Chlorocebus sabaeus DDX50, DExD-box helicase 50

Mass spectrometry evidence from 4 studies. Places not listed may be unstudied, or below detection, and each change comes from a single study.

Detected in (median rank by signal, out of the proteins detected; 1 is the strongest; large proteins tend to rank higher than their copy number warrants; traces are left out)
• Vero E6 cells (Chlorocebus sabaeus with Severe acute respiratory syndrome coronavirus 2) — #2000 of 4400 (3 studies, 650 to 2900)
• Vero E6 cells — #2200 of 5100 (2 studies, 1000 to 3300)
• COS-7 cells — #4700 of 7900 (1 study)